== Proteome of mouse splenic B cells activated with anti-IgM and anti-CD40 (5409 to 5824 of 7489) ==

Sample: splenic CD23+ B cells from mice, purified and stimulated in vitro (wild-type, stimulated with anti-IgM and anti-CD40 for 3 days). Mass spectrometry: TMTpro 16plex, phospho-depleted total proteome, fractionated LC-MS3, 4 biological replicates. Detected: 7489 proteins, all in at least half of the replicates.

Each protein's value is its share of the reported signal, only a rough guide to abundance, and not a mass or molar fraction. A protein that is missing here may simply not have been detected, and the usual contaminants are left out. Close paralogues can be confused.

5409. Tec Tyrosine-protein kinase; 33 ppm
5410. Zc3h12c Probable ribonuclease ZC3H12C; 33 ppm
5411. Abt1 Activator of basal transcription 1; 33 ppm
5412. Nfu1 NFU1 iron-sulfur cluster scaffold homolog, mitochondrial; 32 ppm
5413. Stim1 Stromal interaction molecule 1; 32 ppm
5414. Pigk GPI-anchor transamidase; 32 ppm
5415. Cd200 CD200 antigen; 32 ppm
5416. Pxdc1 PX domain-containing protein 1; 32 ppm
5417. Cox5a Cytochrome c oxidase subunit 5A, mitochondrial; 32 ppm
5418. Axin1 Axin-1; 32 ppm
5419. Ly6e Lymphocyte antigen 6E; 32 ppm
5420. Msrb2 Methionine-R-sulfoxide reductase B2, mitochondrial; 32 ppm
5421. Ckap2 Cytoskeleton-associated protein 2; 32 ppm
5422. Ndor1 NADPH-dependent diflavin oxidoreductase 1; 32 ppm
5423. Amacr Alpha-methylacyl-CoA racemase; 32 ppm
5424. Commd2 COMM domain containing 2; 32 ppm
5425. Q2VR03 Anti-lipoteichoic acid heavy chain variable region; 32 ppm
5426. Gm20379 Predicted gene, 20379; 32 ppm
5427. Dpcd Protein DPCD; 32 ppm
5428. Ulk3 Serine/threonine-protein kinase ULK3; 32 ppm
5429. Q8C8R9 Diacylglycerol kinase (ATP); 32 ppm
5430. Xpa DNA repair protein complementing XP-A cells homolog; 32 ppm
5431. Micall1 MICAL-like protein 1; 32 ppm
5432. Klf3 Basic Kruppel-like transcription factor; 32 ppm
5433. Gtf3c6 General transcription factor 3C polypeptide 6; 32 ppm
5434. Chid1 Chitinase domain-containing protein 1; 32 ppm
5435. Mon1a Vacuolar fusion protein MON1 homolog; 32 ppm
5436. Znf277 Zinc finger protein 277; 32 ppm
5437. Selenof Selenoprotein F; 32 ppm
5438. Abhd10 Palmitoyl-protein thioesterase ABHD10, mitochondrial; 32 ppm
5439. Manea Glycoprotein endo-alpha-1,2-mannosidase; 32 ppm
5440. Jmy Junction-mediating and -regulatory protein; 32 ppm
5441. Tomm22 Mitochondrial import receptor subunit TOM22 homolog; 32 ppm
5442. Ing1 Inhibitor of growth protein 1; 32 ppm
5443. Fam193b Protein FAM193B; 32 ppm
5444. Clec16a Protein CLEC16A; 32 ppm
5445. Srek1ip1 Protein SREK1IP1; 32 ppm
5446. Aida Axin interactor, dorsalization-associated protein; 32 ppm
5447. Pclaf PCNA-associated factor; 32 ppm
5448. Napsa Peptidase A1 domain-containing protein; 32 ppm
5449. Zfyve1 Zinc finger FYVE domain-containing protein 1; 32 ppm
5450. Macroh2a2 Histone H2A; 32 ppm
5451. Cinp Cyclin-dependent kinase 2-interacting protein; 32 ppm
5452. Dapk2 Death-associated protein kinase 2; 32 ppm
5453. Ap1ar AP1AR; 32 ppm
5454. X5J4F8 IgM heavy chain VDJ region; 32 ppm
5455. Dohh Deoxyhypusine hydroxylase; 32 ppm
5456. mKIAA0586 MKIAA0586 protein; 32 ppm
5457. Rab3ip Rab-3A-interacting protein; 31 ppm
5458. Klhl9 BTB domain-containing protein; 31 ppm
5459. Snrpf Small nuclear ribonucleoprotein F; 31 ppm
5460. Cd5 T-cell surface glycoprotein CD5; 31 ppm
5461. Pitpnm2 Membrane-associated phosphatidylinositol transfer protein 2; 31 ppm
5462. Ccdc77 Coiled-coil domain-containing protein 77; 31 ppm
5463. Phf21a PHD finger protein 21A; 31 ppm
5464. Tmco4 Transmembrane and coiled-coil domain-containing protein 4; 31 ppm
5465. Psmf1 Proteasome inhibitor PI31 subunit; 31 ppm
5466. Cdc20 Cell division cycle protein 20 homolog; 31 ppm
5467. Mien1 Migration and invasion enhancer 1; 31 ppm
5468. Dtnbp1 Dysbindin; 31 ppm
5469. Idnk Probable gluconokinase; 31 ppm
5470. Sp2 Transcription factor Sp2; 31 ppm
5471. Snapc2 snRNA-activating protein complex subunit 2; 31 ppm
5472. Whr1 Winged helix repair factor 1; 31 ppm
5473. Eny2 Transcription and mRNA export factor ENY2; 31 ppm
5474. Hmgxb4 HMG box domain-containing 4; 31 ppm
5475. Ccdc82 Coiled-coil domain-containing protein 82; 31 ppm
5476. Atp5d ATP synthase F1 subunit delta; 31 ppm
5477. Sell CD62 antigen-like family member L; 31 ppm
5478. Hist1h3i Histone H3; 31 ppm
5479. Casz1 Zinc finger protein castor homolog 1; 31 ppm
5480. Trp53rkb Non-specific serine/threonine protein kinase; 31 ppm
5481. Snx15 Sorting nexin-15; 31 ppm
5482. Slc35b3 Adenosine 3'-phospho 5'-phosphosulfate transporter 2; 31 ppm
5483. Banf1 Barrier-to-autointegration factor; 31 ppm
5484. Trappc2l Trafficking protein particle complex subunit 2-like protein; 31 ppm
5485. Snrpg Small nuclear ribonucleoprotein G; 31 ppm
5486. Aurka Aurora kinase A; 31 ppm
5487. Ngrn Neugrin; 31 ppm
5488. Zeb1 Zinc finger E-box-binding homeobox 1; 31 ppm
5489. Lsm5 U6 snRNA-associated Sm-like protein LSm5; 31 ppm
5490. Ndufs5 NADH dehydrogenase [ubiquinone] iron-sulfur protein 5; 31 ppm
5491. Pstk L-seryl-tRNA(Sec) kinase; 31 ppm
5492. Hectd4 HECT domain E3 ubiquitin protein ligase 4; 31 ppm
5493. Slc25a51 Mitochondrial nicotinamide adenine dinucleotide transporter SLC25A51; 31 ppm
5494. Ccdc127 Coiled-coil domain-containing protein 127; 31 ppm
5495. Eef1akmt1 EEF1A lysine methyltransferase 1; 31 ppm
5496. Gse1 Genetic suppressor element 1; 31 ppm
5497. Utp14b UTP14, U3 small nucleolar ribonucleoprotein, homolog B (Yeast); 31 ppm
5498. Cep162 Centrosomal protein of 162 kDa; 31 ppm
5499. Cbx2 Chromo domain-containing protein; 31 ppm
5500. C1galt1 Glycoprotein-N-acetylgalactosamine 3-beta-galactosyltransferase 1; 31 ppm
5501. Arl6ip6 ADP-ribosylation factor-like 6 interacting protein 6; 31 ppm
5502. Coa6 Cytochrome c oxidase assembly factor 6 homolog; 31 ppm
5503. Dcakd Dephospho-CoA kinase domain-containing protein; 31 ppm
5504. Tmem109 Voltage-gated monoatomic cation channel TMEM109; 31 ppm
5505. Oxa1l Uncharacterized protein; 31 ppm
5506. Lhpp Phospholysine phosphohistidine inorganic pyrophosphate phosphatase; 31 ppm
5507. Eif2ak3 Eukaryotic translation initiation factor 2-alpha kinase 3; 31 ppm
5508. Dcaf11 DDB1- and CUL4-associated factor 11; 31 ppm
5509. Szrd1 SUZ domain-containing protein 1; 30 ppm
5510. C3 Complement C3; 30 ppm
5511. Gon7 EKC/KEOPS complex subunit GON7; 30 ppm
5512. Prkrip1 PRKR-interacting protein 1; 30 ppm
5513. Knstrn Small kinetochore-associated protein; 30 ppm
5514. Uqcc1 Ubiquinol-cytochrome c reductase complex assembly factor 1; 30 ppm
5515. Rrp36 Ribosomal RNA-processing protein 36 homolog; 30 ppm
5516. Rab29 Ras-related protein Rab; 30 ppm
5517. Znf414 Zinc finger protein 414; 30 ppm
5518. Ldhb L-lactate dehydrogenase; 30 ppm
5519. Mitd1 MIT domain-containing protein 1; 30 ppm
5520. Znf740 Zinc finger protein 740; 30 ppm
5521. Pde6d Retinal rod rhodopsin-sensitive cGMP 3',5'-cyclic phosphodiesterase subunit delta; 30 ppm
5522. Afmid Kynurenine formamidase; 30 ppm
5523. Ppp1r11 E3 ubiquitin-protein ligase PPP1R11; 30 ppm
5524. Rrn3 RNA polymerase I-specific transcription initiation factor RRN3; 30 ppm
5525. Prkra Interferon-inducible double-stranded RNA-dependent protein kinase activator A; 30 ppm
5526. Tubb2a Tubulin beta-2A chain; 30 ppm
5527. Abhd18 Protein ABHD18; 30 ppm
5528. Oip5 Protein Mis18-beta; 30 ppm
5529. Ap3s2 Clat_adaptor_s domain-containing protein; 30 ppm
5530. Mrpl51 Large ribosomal subunit protein mL51; 30 ppm
5531. Larp1b La ribonucleoprotein domain family, member 1B; 30 ppm
5532. Ptdss1 Phosphatidylserine synthase 1; 30 ppm
5533. Pafah1b3 SGNH_hydro domain-containing protein; 30 ppm
5534. Bnip1 Vesicle transport protein SEC20; 30 ppm
5535. Ak4 Adenylate kinase 4, mitochondrial; 30 ppm
5536. Eif5a2 Eukaryotic translation initiation factor 5A-2; 30 ppm
5537. Rala Small monomeric GTPase; 30 ppm
5538. R3hdm4 C030046I01Rik protein; 30 ppm
5539. COX1 Cytochrome c oxidase subunit 1; 30 ppm
5540. Fmc1 Protein FMC1 homolog; 30 ppm
5541. Fnip1 Folliculin-interacting protein 1; 30 ppm
5542. Pak4 Serine/threonine-protein kinase PAK 4; 30 ppm
5543. Tet2 Methylcytosine dioxygenase TET2; 30 ppm
5544. Pde4dip Myomegalin; 30 ppm
5545. Mast3 Non-specific serine/threonine protein kinase; 30 ppm
5546. Vps37c Vacuolar protein sorting-associated protein 37C; 30 ppm
5547. Ing4 Inhibitor of growth protein 4; 30 ppm
5548. Cenpo Centromere protein O; 30 ppm
5549. Cpeb4 Cytoplasmic polyadenylation element-binding protein 4; 30 ppm
5550. Crtc3 CREB-regulated transcription coactivator 3; 30 ppm
5551. Wdr89 WD repeat-containing protein 89; 30 ppm
5552. Tfap4 BHLH domain-containing protein; 30 ppm
5553. C9orf72 Guanine nucleotide exchange factor C9orf72 homolog; 30 ppm
5554. Zfp597 Zinc finger protein 597; 30 ppm
5555. Cdca7 Cell division cycle-associated protein 7; 30 ppm
5556. Nudt7 Peroxisomal coenzyme A diphosphatase NUDT7; 30 ppm
5557. Gan Gigaxonin; 29 ppm
5558. Sun1 SUN domain-containing protein 1; 29 ppm
5559. Dpy30 Protein dpy-30 homolog; 29 ppm
5560. Fancl E3 ubiquitin-protein ligase FANCL; 29 ppm
5561. Oas1a 2'-5'-oligoadenylate synthase 1A; 29 ppm
5562. Chkb Choline/ethanolamine kinase; 29 ppm
5563. Uros Hydroxymethylbilane hydrolyase [cyclizing]; 29 ppm
5564. Srd5a3 Polyprenal reductase; 29 ppm
5565. Gdap2 Ganglioside-induced differentiation-associated protein 2; 29 ppm
5566. Meak7 MTOR-associated protein MEAK7; 29 ppm
5567. Aebp2 AE binding protein 2; 29 ppm
5568. Agfg2 Arf-GAP domain and FG repeat-containing protein 2; 29 ppm
5569. Znf574 Zinc finger protein 574; 29 ppm
5570. Fbxo30 F-box only protein 30; 29 ppm
5571. Znf593 Zinc finger protein 593; 29 ppm
5572. Pnpla2 Patatin-like phospholipase domain-containing protein 2; 29 ppm
5573. Mpnd MPN domain-containing protein; 29 ppm
5574. Dennd11 DENN domain-containing protein 11; 29 ppm
5575. Sass6 Spindle assembly abnormal protein 6 homolog; 29 ppm
5576. Timm29 Mitochondrial import inner membrane translocase subunit Tim29; 29 ppm
5577. Rasgrp2 RAS guanyl-releasing protein 2; 29 ppm
5578. Flcn Folliculin; 29 ppm
5579. Daam1 MKIAA0666 protein; 29 ppm
5580. Brip1os 4632419I22Rik protein; 29 ppm
5581. Ro60 TROVE domain family, member 2; 29 ppm
5582. Nmnat3 Nicotinamide/nicotinic acid mononucleotide adenylyltransferase 3; 29 ppm
5583. Bcl2l1 Apoptosis regulator Bcl-X; 29 ppm
5584. Adat3 Probable inactive tRNA-specific adenosine deaminase-like protein 3; 29 ppm
5585. Arglu1 Arginine and glutamate-rich protein 1; 29 ppm
5586. Rusf1 RUS family member 1; 29 ppm
5587. Phc3 Polyhomeotic-like protein 3; 29 ppm
5588. Rps21 Small ribosomal subunit protein eS21; 29 ppm
5589. Surf4 Surfeit locus protein 4; 29 ppm
5590. Tmem33 Uncharacterized protein; 29 ppm
5591. Pign GPI ethanolamine phosphate transferase 1; 29 ppm
5592. Plod3 Multifunctional procollagen lysine hydroxylase and glycosyltransferase LH3; 29 ppm
5593. Nt5dc3 5'-nucleotidase domain-containing protein 3; 29 ppm
5594. Alkbh3 Alpha-ketoglutarate-dependent dioxygenase alkB homolog 3; 29 ppm
5595. Ccdc97 Coiled-coil domain-containing protein 97; 29 ppm
5596. Snx25 Sorting nexin-25; 29 ppm
5597. Nagpa EGF-like domain-containing protein; 29 ppm
5598. Bola3 BolA-like protein 3; 29 ppm
5599. Cenpu Centromere protein U; 29 ppm
5600. Rad54b DNA repair and recombination protein RAD54B; 29 ppm
5601. Dapk3 Death-associated protein kinase 3; 29 ppm
5602. Mrpl48 39S ribosomal protein L48, mitochondrial; 29 ppm
5603. Lancl1 Glutathione S-transferase LANCL1; 29 ppm
5604. Stard4 StAR-related lipid transfer protein 4; 29 ppm
5605. Znf296 Zinc finger protein 296; 29 ppm
5606. Ngdn Neuroguidin; 29 ppm
5607. Rtn3 Reticulon-3; 29 ppm
5608. Coa5 Cytochrome c oxidase assembly factor 5; 29 ppm
5609. Slc9a6 Sodium/hydrogen exchanger; 29 ppm
5610. ND4 NADH-ubiquinone oxidoreductase chain 4; 29 ppm
5611. Rad1 Cell cycle checkpoint protein RAD1; 29 ppm
5612. Mllt10 Protein AF-10; 29 ppm
5613. Plbd1 Phospholipase B-like; 29 ppm
5614. Mrpl16 Large ribosomal subunit protein uL16m; 29 ppm
5615. Cyth2 Cytohesin-2; 29 ppm
5616. Wasl Actin nucleation-promoting factor WASL; 29 ppm
5617. Zmat2 Zinc finger matrin-type protein 2; 29 ppm
5618. Pbx2 Pre-B-cell leukemia transcription factor 2; 29 ppm
5619. Itpkb Kinase; 29 ppm
5620. Cnst Consortin; 29 ppm
5621. Znf706 Zinc finger protein 706; 29 ppm
5622. Rwdd1 RWD domain-containing protein 1; 29 ppm
5623. Snapc4 snRNA-activating protein complex subunit 4; 29 ppm
5624. Ino80b INO80 complex subunit B; 29 ppm
5625. Kti12 Protein KTI12 homolog; 29 ppm
5626. Cd55 Complement decay-accelerating factor, GPI-anchored; 28 ppm
5627. Stk11 Serine/threonine-protein kinase STK11; 28 ppm
5628. Ptpn18 Tyrosine-protein phosphatase non-receptor type 18; 28 ppm
5629. Cacfd1 Calcium channel flower homolog; 28 ppm
5630. Ppp2ca Serine/threonine-protein phosphatase 2A catalytic subunit alpha isoform; 28 ppm
5631. Tmc6 Transmembrane channel-like protein; 28 ppm
5632. Usp9y Ubiquitin carboxyl-terminal hydrolase 9Y; 28 ppm
5633. Znf639 Zinc finger protein 639; 28 ppm
5634. Mapkapk3 MAP kinase-activated protein kinase 3; 28 ppm
5635. Sigmar1 Sigma non-opioid intracellular receptor 1; 28 ppm
5636. Arap2 Arf-GAP with Rho-GAP domain, ANK repeat and PH domain-containing protein 2; 28 ppm
5637. Ehd3 EH domain-containing protein 3; 28 ppm
5638. Mettl23 Histone-arginine methyltransferase METTL23; 28 ppm
5639. P2rx4 P2X purinoceptor; 28 ppm
5640. Tmem97 Sigma intracellular receptor 2; 28 ppm
5641. Mnt Max-binding protein MNT; 28 ppm
5642. Ift80 Intraflagellar transport protein 80 homolog; 28 ppm
5643. Zbed6 Zinc finger BED domain-containing protein 6; 28 ppm
5644. Cry1 Cryptochrome-1; 28 ppm
5645. Snx29 Sorting nexin-29; 28 ppm
5646. Irs2 Insulin receptor substrate 2; 28 ppm
5647. Mfsd1 Lysosomal dipeptide transporter MFSD1; 28 ppm
5648. Rex1bd Required for excision 1-B domain-containing protein; 28 ppm
5649. Nr2c1 Nuclear receptor subfamily 2 group C member 1; 28 ppm
5650. Bcl2l11 Bcl-2-like protein 11; 28 ppm
5651. Arhgap19 Rho GTPase-activating protein 19; 28 ppm
5652. Plekha5 Pleckstrin homology domain-containing, family A member 5; 28 ppm
5653. Fastkd1 FAST kinase domain-containing protein 1, mitochondrial; 28 ppm
5654. Psmc3ip Homologous-pairing protein 2 homolog; 28 ppm
5655. Exd2 Exonuclease 3'-5' domain-containing protein 2; 28 ppm
5656. Tmem176b Transmembrane protein 176B; 28 ppm
5657. Thumpd2 U6 snRNA (guanine-N(2))-methyltransferase THUMPD2; 28 ppm
5658. Pex13 Peroxisomal membrane protein PEX13; 28 ppm
5659. Ghitm Growth hormone-inducible transmembrane protein; 28 ppm
5660. Dcaf12 DDB1- and CUL4-associated factor 12; 28 ppm
5661. Pot1b Protection of telomeres protein 1; 28 ppm
5662. Otud5 Deubiquitinating enzyme A; 28 ppm
5663. Pank3 Uncharacterized protein; 28 ppm
5664. Mllt3 Protein AF-9; 28 ppm
5665. Mindy1 Ubiquitin carboxyl-terminal hydrolase; 28 ppm
5666. Lsm7 U6 snRNA-associated Sm-like protein LSm7; 28 ppm
5667. F8a1 40-kDa huntingtin-associated protein; 28 ppm
5668. Ap3m2 AP-3 complex subunit mu-2; 28 ppm
5669. Sys1 Protein SYS1 homolog; 28 ppm
5670. Pcgf6 Polycomb group RING finger protein 6; 28 ppm
5671. Shfl Shiftless antiviral inhibitor of ribosomal frameshifting protein homolog; 28 ppm
5672. Plekha1 Pleckstrin homology domain-containing family A member 1; 28 ppm
5673. Timm10 Mitochondrial import inner membrane translocase subunit Tim10; 28 ppm
5674. Hip1 Huntingtin-interacting protein 1; 27 ppm
5675. Mtmr4 Phosphatidylinositol-3,5-bisphosphate 3-phosphatase MTMR4; 27 ppm
5676. Ikbke Inhibitor of nuclear factor kappa-B kinase subunit epsilon; 27 ppm
5677. Erlec1 Endoplasmic reticulum lectin 1; 27 ppm
5678. Nosip Nitric oxide synthase-interacting protein; 27 ppm
5679. Vamp4 Vesicle-associated membrane protein 4; 27 ppm
5680. Ring1 E3 ubiquitin-protein ligase RING1; 27 ppm
5681. Fhip2b FHF complex subunit HOOK-interacting protein 2B; 27 ppm
5682. Eef2k Eukaryotic elongation factor 2 kinase; 27 ppm
5683. Zmym5 Zinc finger MYM-type protein 5; 27 ppm
5684. Zbtb24 Zinc finger and BTB domain-containing protein 24; 27 ppm
5685. Srpk3 SRSF protein kinase 3; 27 ppm
5686. Epsti1 Epithelial-stromal interaction protein 1; 27 ppm
5687. Spty2d1 Protein SPT2 homolog; 27 ppm
5688. Kat6a Histone acetyltransferase; 27 ppm
5689. Sidt2 Uncharacterized protein; 27 ppm
5690. Rnf135 E3 ubiquitin-protein ligase RNF135; 27 ppm
5691. S100a10 Calpactin I light chain; 27 ppm
5692. Ppfia2 Liprin-alpha-2; 27 ppm
5693. Nradd Death domain-containing protein; 27 ppm
5694. Dda1 DET1- and DDB1-associated protein 1; 27 ppm
5695. Zfp644 Zinc finger protein 644; 27 ppm
5696. Tlr2 Toll-like receptor 2; 27 ppm
5697. Tmed3 Transmembrane emp24 domain-containing protein 3; 27 ppm
5698. Plaat3 Phospholipase A and acyltransferase 3; 27 ppm
5699. G8(anti-MRBC) G8(Anti-MRBC hybridoma) light chain; 27 ppm
5700. Nxt1 NTF2-related export protein 1; 27 ppm
5701. Atf6 Cyclic AMP-dependent transcription factor ATF-6 alpha; 27 ppm
5702. Ap5b1 AP-5 complex subunit beta-1; 27 ppm
5703. Pgam5 Serine/threonine-protein phosphatase PGAM5, mitochondrial; 27 ppm
5704. Mutyh Adenine DNA glycosylase; 27 ppm
5705. Frmd8 FERM domain-containing protein 8; 27 ppm
5706. Bub1 Mitotic checkpoint serine/threonine-protein kinase BUB1; 27 ppm
5707. Actbl2 Beta-actin-like protein 2; 27 ppm
5708. Cd79b B-cell antigen receptor complex-associated protein beta chain; 27 ppm
5709. Lgals3 Galectin; 27 ppm
5710. Dtx2 Probable E3 ubiquitin-protein ligase DTX2; 27 ppm
5711. Gng5 Guanine nucleotide-binding protein G(I)/G(S)/G(O) subunit gamma-5; 27 ppm
5712. Hemgn Hemogen; 27 ppm
5713. Xaf1 Xaf1; 27 ppm
5714. Med7 Mediator of RNA polymerase II transcription subunit 7; 27 ppm
5715. Rab28 Ras-related protein Rab-28; 27 ppm
5716. Gnb4 Guanine nucleotide-binding protein subunit beta-4; 27 ppm
5717. Ca13 Carbonic anhydrase 13; 27 ppm
5718. Gxylt1 Glucoside xylosyltransferase 1; 27 ppm
5719. Hs2st1 Heparan sulfate 2-O-sulfotransferase 1; 27 ppm
5720. Hacd2 Very-long-chain (3R)-3-hydroxyacyl-CoA dehydratase 2; 27 ppm
5721. Timm17a Mitochondrial import inner membrane translocase subunit TIM17; 27 ppm
5722. Clta Clathrin light chain; 27 ppm
5723. Tmlhe Trimethyllysine dioxygenase, mitochondrial; 27 ppm
5724. Selenot Thioredoxin reductase-like selenoprotein T; 27 ppm
5725. Pcbp3 Poly(rC)-binding protein 3; 27 ppm
5726. Ctu1 Cytoplasmic tRNA 2-thiolation protein 1; 27 ppm
5727. Cdkn2c Cyclin-dependent kinase 4 inhibitor C; 27 ppm
5728. Btbd9 BTB/POZ domain-containing protein 9; 27 ppm
5729. Timm8a1 Mitochondrial import inner membrane translocase subunit Tim8 A; 26 ppm
5730. Uxt Protein UXT; 26 ppm
5731. Slc66a3 Solute carrier family 66 member 3; 26 ppm
5732. Zeb2 Zinc finger E-box-binding homeobox 2; 26 ppm
5733. Mrpl54 Large ribosomal subunit protein mL54; 26 ppm
5734. Rybp RING1 and YY1-binding protein; 26 ppm
5735. Atp1b1 Sodium/potassium-transporting ATPase subunit beta; 26 ppm
5736. Sdccag8 Serologically defined colon cancer antigen 8 homolog; 26 ppm
5737. Parl Presenilins-associated rhomboid-like protein, mitochondrial; 26 ppm
5738. Stard5 StAR-related lipid transfer protein 5; 26 ppm
5739. Wdr53 WD repeat-containing protein 53; 26 ppm
5740. Rnf220 E3 ubiquitin-protein ligase Rnf220; 26 ppm
5741. Bcl7a B-cell CLL/lymphoma 7 protein family member A; 26 ppm
5742. Prnp Major prion protein; 26 ppm
5743. Znf655 Zinc finger protein 655; 26 ppm
5744. Map3k7 Mitogen-activated protein kinase kinase kinase 7; 26 ppm
5745. Sirt5 NAD-dependent protein deacylase sirtuin-5, mitochondrial; 26 ppm
5746. Fmo5 Flavin-containing monooxygenase 5; 26 ppm
5747. Ptrhd1 Putative peptidyl-tRNA hydrolase PTRHD1; 26 ppm
5748. Polg DNA polymerase subunit gamma-1; 26 ppm
5749. Polg2 DNA polymerase subunit gamma-2; 26 ppm
5750. Snrpc U1 small nuclear ribonucleoprotein C; 26 ppm
5751. Wdfy2 WD repeat and FYVE domain-containing protein 2; 26 ppm
5752. Mrpl38 Large ribosomal subunit protein mL38; 26 ppm
5753. Tjp3 Tight junction protein 3; 26 ppm
5754. Ccdc43 Coiled-coil domain-containing protein 43; 26 ppm
5755. Zfp971 Zinc finger protein 971; 26 ppm
5756. Zfand5 AN1-type zinc finger protein 5; 26 ppm
5757. Med26 Mediator of RNA polymerase II transcription subunit 26; 26 ppm
5758. Fam117b Protein FAM117B; 26 ppm
5759. Slc35a1 CMP-sialic acid transporter; 26 ppm
5760. Gemin7 Gem-associated protein 7; 26 ppm
5761. Cd93 Complement component C1q receptor; 26 ppm
5762. Lats1 Serine/threonine-protein kinase LATS1; 26 ppm
5763. Slbp Uncharacterized protein; 26 ppm
5764. Emc10 ER membrane protein complex subunit 10; 26 ppm
5765. Emc7 Endoplasmic reticulum membrane protein complex subunit 7; 26 ppm
5766. Cep83 Centrosomal protein of 83 kDa; 26 ppm
5767. Acot11 Acyl-coenzyme A thioesterase 11; 26 ppm
5768. Ethe1 Persulfide dioxygenase ETHE1, mitochondrial; 26 ppm
5769. Macroh2a3 Histone H2A; 26 ppm
5770. Ska3 SKA complex subunit 3; 26 ppm
5771. Stx17 Syntaxin-17; 26 ppm
5772. Gmfg Glia maturation factor gamma; 26 ppm
5773. Nudt15 Nudix hydrolase domain-containing protein; 26 ppm
5774. Trim30d Tripartite motif-containing 30D; 26 ppm
5775. Zfp101 C2H2-type domain-containing protein; 26 ppm
5776. Dynll2 Dynein light chain 2, cytoplasmic; 26 ppm
5777. Rara Uncharacterized protein; 26 ppm
5778. Sirt4 NAD-dependent protein lipoamidase sirtuin-4, mitochondrial; 25 ppm
5779. Ccr1 C-C chemokine receptor type 1; 25 ppm
5780. Strada STE20-related kinase adapter protein alpha; 25 ppm
5781. Tmod2 Tropomodulin-2; 25 ppm
5782. Golga1 Golga1 protein; 25 ppm
5783. Cenph Centromere protein H; 25 ppm
5784. Plin2 Perilipin; 25 ppm
5785. Pdcd2l Programmed cell death protein 2-like; 25 ppm
5786. Ufc1 Ubiquitin-fold modifier-conjugating enzyme 1; 25 ppm
5787. P01644 Ig kappa chain V-V region HP R16.7; 25 ppm
5788. Arf2 ADP-ribosylation factor 2; 25 ppm
5789. Gtf2h2 General transcription factor IIH subunit; 25 ppm
5790. N4bp1 NEDD4-binding protein 1; 25 ppm
5791. Ggh Gamma-glutamyl hydrolase; 25 ppm
5792. Slamf6 Ly108; 25 ppm
5793. Med25 Mediator of RNA polymerase II transcription subunit 25; 25 ppm
5794. Ss18 Protein SSXT; 25 ppm
5795. Ssr4 Signal sequence receptor subunit delta; 25 ppm
5796. Cd9 CD9 antigen; 25 ppm
5797. Nopchap1 NOP protein chaperone 1; 25 ppm
5798. Shisa8 Protein shisa-8; 25 ppm
5799. Ppm1m Protein phosphatase 2C eta-2; 25 ppm
5800. Rps27l Small ribosomal subunit protein eS27-like; 25 ppm
5801. Isca2 Iron-sulfur cluster assembly 2 homolog, mitochondrial; 25 ppm
5802. Gpn2 GPN-loop GTPase 2; 25 ppm
5803. Q31173 MHC H-2K-k protein; 25 ppm
5804. Arl6ip5 PRA1 family protein 3; 25 ppm
5805. Bcl2 Apoptosis regulator Bcl-2; 25 ppm
5806. Zfp84 Zinc finger protein 84; 25 ppm
5807. Ckb Creatine kinase B-type; 25 ppm
5808. Gtf2a1 Gtf2a1 protein; 25 ppm
5809. Pigx Phosphatidylinositol-glycan biosynthesis class X protein; 25 ppm
5810. Ice1 Little elongation complex subunit 1; 25 ppm
5811. Mon1b Vacuolar fusion protein MON1 homolog B; 25 ppm
5812. Dynlt1 Dynein light chain Tctex-type 1; 25 ppm
5813. Tmx4 Thioredoxin domain containing 13; 25 ppm
5814. Ndufa6 NADH dehydrogenase [ubiquinone] 1 alpha subcomplex subunit 6; 25 ppm
5815. Cth Cystathionine gamma-lyase; 25 ppm
5816. Macir Macrophage immunometabolism regulator; 25 ppm
5817. Gm50478 Predicted gene, 50478; 25 ppm
5818. Cenpm Centromere protein M; 25 ppm
5819. Orc6 Origin recognition complex subunit 6; 25 ppm
5820. Tubgcp4 Gamma-tubulin complex component; 25 ppm
5821. Txndc9 Thioredoxin domain-containing protein 9; 25 ppm
5822. Siae Sialate O-acetylesterase; 25 ppm
5823. Rc3h1 RING-type E3 ubiquitin transferase; 25 ppm
5824. Zc3h10 Zinc finger CCCH domain-containing protein 10; 25 ppm